**HVO_B0047 ABC-type transport system periplasmic substrate-binding protein, Haloferax volcanii**

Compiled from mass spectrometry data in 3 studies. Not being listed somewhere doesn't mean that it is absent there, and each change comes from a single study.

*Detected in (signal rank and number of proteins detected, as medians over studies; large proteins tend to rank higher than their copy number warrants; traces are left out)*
- cultured cells	rank 230 of 2100 (2 studies, 51 to 410)

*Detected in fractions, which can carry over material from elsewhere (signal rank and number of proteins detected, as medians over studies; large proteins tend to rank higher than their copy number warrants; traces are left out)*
- cultured cells, membranes	rank 140 of 2200 (1 study)

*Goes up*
- soluble fraction of Haloferax volcanii H119 cells grown in minimal medium | low iron vs normal iron | 3.2x (n=2)